ERP44 (Endoplasmic reticulum resident protein 44), Bos taurus

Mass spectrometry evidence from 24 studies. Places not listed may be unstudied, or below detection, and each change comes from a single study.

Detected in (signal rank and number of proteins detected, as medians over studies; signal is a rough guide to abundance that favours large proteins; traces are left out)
• testis — #200 of 4400 (1 study)
• cumulus cells — #250 of 2100 (1 study)
• anterior pituitary — #340 of 3800 (1 study)
• submandibular gland — #350 of 3100 (1 study)
• 4-6 cell embryo — #300 of 1600 (1 study)
• endometrial epithelial cells — #320 of 1700 (1 study)
• rumen epithelium — #460 of 3000 (1 study)
• corpus luteum — #360 of 1700 (1 study)
• granulosa cells — #570 of 4100 (1 study)
• 8-12 cell embryo — #380 of 1600 (1 study)
• peripheral blood lymphocytes — #470 of 1900 (1 study)
• embryo — #470 of 1700 (1 study)
• arcuate nucleus — #840 of 4300 (1 study)
• myoblasts — #980 of 4800 (1 study)
• MDBK cells — #860 of 3100 (1 study)
• MDBK cells (Bos taurus with Caprine alphaherpesvirus 1) — #860 of 3100 (1 study)
• kidney — #1200 of 5200 (1 study)
• blastocyst — #900 of 2200 (2 studies, 730 to 1100)
• oocytes — #580 of 840 (1 study)
• vitreous humor — #740 of 1200 (1 study)
• milk somatic cells — #850 of 1500 (1 study)
• soft palate epithelial cells (Bos taurus with Foot-and-mouth disease virus) — #1300 of 2400 (1 study)

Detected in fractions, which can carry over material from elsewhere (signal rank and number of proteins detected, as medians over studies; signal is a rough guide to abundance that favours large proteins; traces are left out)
• oviduct, decellularized extracellular matrix — #540 of 2500 (1 study)
• ovarian cortex, decellularized extracellular matrix — #470 of 1900 (1 study)
• endometrium, decellularized extracellular matrix — #490 of 1900 (1 study)
• ovarian medulla, decellularized extracellular matrix — #600 of 2200 (1 study)
• uterine fluid, extracellular vesicles — #630 of 2100 (1 study)
• rod outer segments, membranes — #800 of 2900 (1 study)

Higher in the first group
• heat inactivation after EV depletion vs no heat inactivation, in small extracellular vesicles isolated by ultracentrifugation from foetal bovine serum: 2.2-fold (n=3)
• conventional differentiation medium vs undifferentiated myoblasts in myoblast medium, in primary bovine myoblast lines derived from skeletal muscle and expanded in culture: 1.6-fold (n=2)